**Stool metabolites of people in the first week of follow-up after a primary Clostridioides difficile infection (1 to 285 of 857)**

Stool was collected from people diagnosed with a primary, uncomplicated Clostridioides difficile infection and analysed by untargeted metabolomics. All were receiving the standard clinical therapy their teams prescribed, usually antibiotics such as vancomycin, fidaxomicin or metronidazole; vancomycin and metronidazole also disrupt the wider gut microbiota. This page covers the week 1 time point of a longitudinal follow-up that lasted up to two months.

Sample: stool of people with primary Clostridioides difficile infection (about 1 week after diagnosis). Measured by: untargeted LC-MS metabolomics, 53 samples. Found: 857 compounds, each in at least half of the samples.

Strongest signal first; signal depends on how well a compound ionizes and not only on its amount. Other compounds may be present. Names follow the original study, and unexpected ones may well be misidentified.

Palmitic acid; Oleic acid or Vaccenic acid; 5-Aminovaleric acid; Stearic acid; Isoleucine; Leucine; Linoleic acid; Valine; Creatine; Deoxycarnitine; Phenylalanine; 10-Hydroxystearic acid; Proline; Alanine; Glutamic acid; N,N,N-Trimethyl-alanylproline betaine; Quinic acid; N-Acetylputrescine; 2-Piperidinone; N-Acetylcadaverine; Cholic acid; Creatinine; Ribulonic acid or Xylulonic acid or Lyxonic acid (tentative); Choline; Methionine; Lysine; Myristic acid; Erythronic acid (tentative).
Imidazolepropionic acid; Succinic acid; Citrulline; Glucose; 3-Hydroxy-3-methylglutaric acid; Ribonic acid; 5-Aminovaleric acid betaine; Arabonic acid or Xylonic acid; Aspartic acid; Glycine; Betaine; Tyrosine; Threonine; Serine; Chenodeoxycholic acid; FA 18:3; N6,N6,N6-Trimethyllysine; Arginine; Putrescine; Palmitoleic acid; Cadaverine; Nicotinic acid; Tryptophan; Glutamine; MG 18:1; alpha-Tocopherol; Pentonic acid (tentative); MG 18:2.
FA 17:0; Carnitine; Pantothenic acid; Taurine; Phosphate; Tyramine; Pipecolic acid; 2,3-Dihydroxy-2-methylbutyric acid; Lactic acid; FA 20:0; Cholesterol; FA 20:1; FA 12:0; N1,N8-Diacetylspermidine (tentative); Methylsuccinic acid; Fructosyllysine; Arachidonic acid; Gluconic acid; Glucuronic acid; gamma-Tocopherol or beta-Tocopherol; Hydroxyproline; Pheophytin a; 2-Hydroxyisovaleric acid; Glyceric acid; N-Acetylhistamine; Malonic acid; Pentadecanoic acid; FA 17:1.
7-Ketodeoxycholic acid; 2-O-Methylascorbic acid; Cer 18:1;O2/16:0; Stachydrine; beta-Alanine; Orotic acid; Pyroglutamine (tentative); Butyric acid or Isobutyric acid; Imidazolelactic acid; 7-Methylguanine; Nicotianamine; Urocanic acid; Threonic acid; FA 20:3; DG 18:2_18:2 (tentative); MG 16:0; Lactobacillic acid; Trigonelline; Ornithine; 2-Hydroxyadipic acid; Methionine sulfoxide; 2-Keto-3-deoxygluconic acid; Oleoyl ethanolamide; 4-Pyridoxic acid; Malic acid; DG 18:1_18:2; Gulonic acid (tentative); Succinylcarnitine.
N1-Acetylspermidine or N8-Acetylspermidine; Sphingosine; Prolylhydroxyproline; Norvaline; 3-Methylhistidine; Carotene diol; Histamine; 1-Methyl-5-imidazoleacetic acid; Chenodeoxycholic acid sulfate; Glycochenodeoxycholic acid; N-Acetylproline; Maltose; Fumaric acid; Glycocholic acid; 7-Methyluric acid; Glutaric acid; Carboxyethyl-GABA; Mevalonic acid; 5-Acetylamino-6-amino-3-methyluracil; Galactonic acid; 7-Ketolithocholic acid; FA 20:2; Pyroglutamic acid; Ursocholic acid; 2,4-Dihydroxybutyric acid; Guanidoacetic acid; 3-Hydroxystachydrine (tentative); Bilirubin.
13-HODE or 9-HODE; Xanthine; Cer 18:0;O2/16:0; Linoleoyl ethanolamide; N6-Carboxymethyllysine; 2-Hydroxy-4-(methylthio)butanoic acid; Sucralose; Taurocholic acid; N-Acetylglutamic acid; Isovaleric acid; DHA; Tricarballylic acid; N-Acetylglucosamine or N-Acetylgalactosamine; N6,N6-Dimethyllysine; Glycylvaline; FA 22:5; Dihydrocaffeic acid; 2-Hydroxybutyric acid or 2-Hydroxyisobutyric acid; chiro-Inositol; Methylphosphate; Phenyllactic acid; FA 22:4; Glycocholenic acid sulfate (tentative); LPC 16:0; 2-Hydroxypalmitic acid; FA 22:1; Fructose; 4-Guanidinobutanoic acid.
4-Hydroxyphenyllactic acid; Nicotinic acid riboside; 2-Isopropylmalic acid; Sphinganine; N-Acetylisoputreanine; Formiminoglutamic acid; Palmitoyl ethanolamide; beta-Sitosterol; 1,7-Dimethyluric acid; Anserine; Ursodeoxycholic acid; CAR 16:0; N-Acetylalanine; LPE 16:0; alpha-Ketoglutaramate (tentative); Piperine; Dehydrophytosphingosine (tentative); 1-Methyladenine; Guanine; Isocitric lactone; N-Acetylglycine; Mevalonolactone; Methylmalonic acid; N-Acetylagmatine; 2-Methylserine; Deoxymugineic acid; Calystegine A3; SM 34:1;O2.
Cer 18:1;O2/18:0 (tentative); 2-Hydroxyisocaproic acid; Pyridoxamine; Nonadecanoic acid; gamma-Glutamylleucine; Argininic acid (tentative); Taurocholenate sulfate (tentative); Cer 18:1;O2/18:1 (tentative); Taurochenodeoxycholic acid; Sucrose; 5-Hydroxylysine; Citraconic acid or Glutaconic acid; Histidine; FA 14:1; N-Methylproline; DG 18:2_18:3 (tentative); Phenethylamine; N-Methylpipecolic acid; Uracil; Trimethylamine N-oxide; CAR 2:0; N1,N12-Diacetylspermine; Indolelactic acid; Mannitol or Sorbitol; Citric acid; 2-Hydroxybehenic acid; DG 18:1_18:1 (tentative); Arabinose.
Ascorbic acid 2-sulfate; 3-Aminoisobutyric acid; Sphingadienine; EPA; p-Toluic acid; FAHFA 18:2/18:0 (tentative); Stearoyl ethanolamide; 3-Ureidopropionic acid; N,N-Dimethyl-5-aminovaleric acid; 4-Acetamidobutanoic acid; Cysteine; Thiamine; FA 10:0; 3,4-Dihydroxybutyric acid; Pregnenediol disulfate (tentative); Taurochenodeoxycholic acid 3-sulfate; N-Acetylneuraminic acid; N-delta-Acetylornithine; 2-Hydroxy-3-methylvaleric acid; 9,10-DiHOME; Asparagine; CAR 12:1; N-Acetylglutamine; 1-Methylhistidine; Phytosphingosine; 3-Hydroxytetradecanoic acid; 1-Methyl-4-imidazoleacetic acid; LPC 18:0.
Glycochenodeoxycholic acid 3-sulfate; Pyrraline; Carnosine; Glycylleucine; Dimethylglycine; 3-Hydroxyisovalerylcarnitine; CAR 18:1; LacCer 18:1;O2/16:0; Glycylisoleucine; 3-(4-Hydroxyphenyl)propionic acid; 2-Hydroxyarachidic acid (tentative); HexCer 18:1;O2/16:0; N-Methyl-GABA; FAHFA 18:1/18:0;O; myo-Inositol; Hercynine (tentative); CAR 18:0; Erythritol; CAR 16:1 (tentative); DHEA sulfate; DG 16:0_18:2 (tentative); N-alpha-Acetylornithine; 1-Methylhypoxanthine; FA 16:2; Butyrylputrescine or Isobutyrylputrescine; Sulfate (tentative); Pregnenetriol disulfate (tentative); Theobromine.
Campesterol; 2-Hydroxystearic acid; Dihydroferulic acid; 25-Hydroxycholesterol sulfate; 1-Methylxanthine.

Long-chain fatty acids (palmitic, oleic or vaccenic, stearic and linoleic acid) and free amino acids, especially leucine, isoleucine and valine, lead the list. 5-Aminovaleric acid ranks third; it is made when bacteria reductively ferment proline by Stickland reactions, a pathway C. difficile uses. Untargeted intensities depend on how well each compound ionises, so ranks between compounds are only approximate.